Title: JEQ12_004058, Cysteine and glycine-rich protein 1, Ovis aries

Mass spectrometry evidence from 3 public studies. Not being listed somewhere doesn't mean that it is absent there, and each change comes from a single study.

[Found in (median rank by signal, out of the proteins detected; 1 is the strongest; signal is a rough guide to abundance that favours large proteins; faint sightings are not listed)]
lymphatic muscle cells	#71 of 770 (1 study)
liver	#1200 of 4800 (1 study)

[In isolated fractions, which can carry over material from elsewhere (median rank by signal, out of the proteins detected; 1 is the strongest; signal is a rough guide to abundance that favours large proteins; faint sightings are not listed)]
amniotic epithelial cells, microvesicle-depleted culture medium	#210 of 2100 (1 study)
amniotic epithelial cells, culture medium	#260 of 2400 (1 study)